Hex2Cer 18:1;O2/24:0

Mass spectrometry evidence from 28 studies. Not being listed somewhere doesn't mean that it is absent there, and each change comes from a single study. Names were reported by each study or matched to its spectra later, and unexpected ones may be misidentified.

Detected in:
  blood plasma (Homo sapiens); 4 studies
  blood plasma (Mus musculus); 3 studies
  liver (Mus musculus); 3 studies
  blood serum (Bos taurus); 1 study
  Abram cells (Canis lupus familiaris); 1 study
  Angus cells (Canis lupus familiaris); 1 study
  Bliley cells (Canis lupus familiaris); 1 study
  C2 cells (Canis lupus familiaris); 1 study
  CML6M cells (Canis lupus familiaris); 1 study
  CMT12 cells (Canis lupus familiaris); 1 study
  CMT27 cells (Canis lupus familiaris); 1 study
  CTAC cells (Canis lupus familiaris); 1 study
  Cindy-HSA cells (Canis lupus familiaris); 1 study
  D17 cells (Canis lupus familiaris); 1 study
  DH82 cells (Canis lupus familiaris); 1 study
  Den-HSA cells (Canis lupus familiaris); 1 study
  Gracie cells (Canis lupus familiaris); 1 study
  HMPOS cells (Canis lupus familiaris); 1 study
  OS24 cells (Canis lupus familiaris); 1 study
  OSA8 cells (Canis lupus familiaris); 1 study
  SB cells (Canis lupus familiaris); 1 study
  STSA-1 cells (Canis lupus familiaris); 1 study
  Tyler1 cells (Canis lupus familiaris); 1 study
  Tyler2 cells (Canis lupus familiaris); 1 study
  Yamane cells (Canis lupus familiaris); 1 study
  HEK293 cells (Homo sapiens); 1 study
  subcutaneous adipose tissue (Homo sapiens); 1 study
  visceral adipose tissue (Homo sapiens); 1 study
  melanoma xenograft tumor (Homo sapiens with Mus musculus); 1 study
  bone (Homo sapiens); 1 study
  stool (Homo sapiens); 1 study
  superior frontal white matter (Homo sapiens); 1 study
  superior parietal grey matter (Homo sapiens); 1 study
  superior parietal white matter (Homo sapiens); 1 study
  hippocampus (Homo sapiens); 1 study
  aortic valve (Homo sapiens); 1 study
  feces (Homo sapiens); 1 study
  MIA PaCa-2 cells (Homo sapiens); 1 study
  HT-1080 cells (Homo sapiens); 1 study
  C2C12 cells (Mus musculus); 1 study
  kidney (Mus musculus); 1 study
  heart (Mus musculus); 1 study
  CD8+ T cells (Mus musculus); 1 study
  mPDAC1 cells (Mus musculus); 1 study
  pancreatic cancer cells (Mus musculus); 1 study

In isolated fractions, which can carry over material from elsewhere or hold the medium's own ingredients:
  skeletal muscle, mitochondria (Homo sapiens); 1 study
  heart, mitochondria (Mus musculus); 1 study
  kidney cortex, mitochondria (Rattus norvegicus); 1 study

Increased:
  fibrotic vs mildly diseased section, in tricuspid aortic valve tissue from female patients with fibro-calcific aortic valve disease: 3.9x (n=6)
  calcific vs mildly diseased section, in tricuspid aortic valve tissue from female patients with fibro-calcific aortic valve disease: 5.4x (n=6)
  calcific vs mildly diseased section, in tricuspid aortic valve tissue from male patients with fibro-calcific aortic valve disease: 1.9x (n=8)
  infarct region 3 h after ischemia/reperfusion vs sham control, in left ventricle heart tissue of mice: 2.7x (n=6)
  infarct region 24 h after ischemia/reperfusion vs sham control, in left ventricle heart tissue of mice: 2.3x (n=6)
  infarct region 3 days after ischemia/reperfusion vs sham control, in left ventricle heart tissue of mice: 3.2x (n=6)
  infarct region 7 days after ischemia/reperfusion vs sham control, in left ventricle heart tissue of mice: 2.3x (n=6)
  border region 3 days after ischemia/reperfusion vs sham control, in left ventricle heart tissue of mice: 3.3x (n=6)
  lipid-depleted vs lipid-replete serum, in TIFM, in KrasG12D; Trp53-null mouse pancreatic ductal adenocarcinoma cells (mPDAC1) cultured in TIFM: 2.2x (n=3)
  lipid-depleted vs lipid-replete serum, in TIFM + arginine, in KrasG12D; Trp53-null mouse pancreatic ductal adenocarcinoma cells (mPDAC1) cultured in TIFM supplemented with 1.149 mM arginine: 2.9x (n=3)
  dnPI3K transgene (homozygous) vs non-transgenic, females, in ventricles of approximately 20-week-old female FVB/N mice: 1.6x (n=11)

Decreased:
  streptozotocin-induced diabetes (16 weeks) vs non-diabetic vehicle, in blood plasma of adult male FVB/NJ mice: 1.5x (n=6)
  phosphoethanolamine (3 days) vs control medium, in activated OT-I CD8+ T cells from mice expanded in culture: 2.9x (n=5)
  phosphoethanolamine (5 days) vs control medium, in activated OT-I CD8+ T cells from mice expanded in culture: 2.8x (n=5)
  alpha-eleostearic acid (50 uM, 24 h) vs vehicle, in TIFM, in mouse pancreatic ductal adenocarcinoma mPDAC1 cells cultured in tumor interstitial fluid medium (TIFM): 1.7x (n=3)
  caPI3K transgene (homozygous) vs non-transgenic, females, in ventricles of approximately 20-week-old female FVB/N mice: 1.6x (n=12)

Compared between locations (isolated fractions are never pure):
  infarct vs remote region 3 days after ischemia/reperfusion, in left ventricle heart tissue of mice: 3x higher (n=6)
  visceral vs subcutaneous adipose tissue, lean, in Homo sapiens: 3x higher (n=3)
  visceral vs subcutaneous adipose tissue, obese, in Homo sapiens: 2.4x higher (n=6)